== Saccharomyces cerevisiae RPS25A (Small ribosomal subunit protein eS25A) [Q3E792] ==

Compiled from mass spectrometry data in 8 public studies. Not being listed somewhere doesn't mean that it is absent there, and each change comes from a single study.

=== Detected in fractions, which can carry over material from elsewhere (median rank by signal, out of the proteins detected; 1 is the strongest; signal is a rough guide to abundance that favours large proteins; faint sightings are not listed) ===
- cultured cells, chromatin [rank 250 of 4300 (2 studies, 140 to 360)]
- cultured cells, nucleus [rank 360 of 3400 (1 study)]
- cultured cells, vacuoles [rank 300 of 2000 (1 study)]

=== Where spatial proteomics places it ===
- ribosome [yeast cells]

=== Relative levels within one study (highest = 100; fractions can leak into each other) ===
- fractions of cultured cells: 100 kDa filter retentate 100, 50 kDa filter retentate 1

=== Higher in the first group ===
- Zeocin vs untreated, in wild-type cells [chromatin fraction of alpha-factor G1-arrested Saccharomyces cerevisiae cells]: 1.3-fold (n=3)

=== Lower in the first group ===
- tunicamycin (4 h) vs untreated [wild-type Saccharomyces cerevisiae cells grown in SCD medium]: 1.9-fold (n=4)
- tunicamycin (4 h) vs untreated, in rpn4 deletion cells [wild-type Saccharomyces cerevisiae cells grown in SCD medium]: 1.6-fold (n=4)
- desiccated and rehydrated soluble fraction vs total lysate [clarified lysate of Saccharomyces cerevisiae BY4742 cells from log-phase culture]: quantified only in total lysate (n=3)